PPM1G, Protein phosphatase 1G in Bos taurus

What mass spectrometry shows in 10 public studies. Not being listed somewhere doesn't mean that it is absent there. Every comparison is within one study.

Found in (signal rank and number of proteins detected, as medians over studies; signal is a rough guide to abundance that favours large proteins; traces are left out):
  testis; #830 of 4400 (1 study)
  MDBK cells (Bos taurus with Caprine alphaherpesvirus 1); #880 of 3100 (1 study)
  MDBK cells; #980 of 3100 (1 study)
  submandibular gland; #1300 of 3100 (1 study)
  myoblasts; #1700 of 4800 (1 study)
  granulosa cells; #1500 of 4100 (1 study)
  blastocyst; #1300 of 2300 (1 study)
  peripheral blood lymphocytes; #1200 of 1900 (1 study)
  anterior pituitary; #1800 of 3800 (1 study)
  kidney; #3000 of 5200 (1 study)
  arcuate nucleus; #3000 of 4300 (1 study)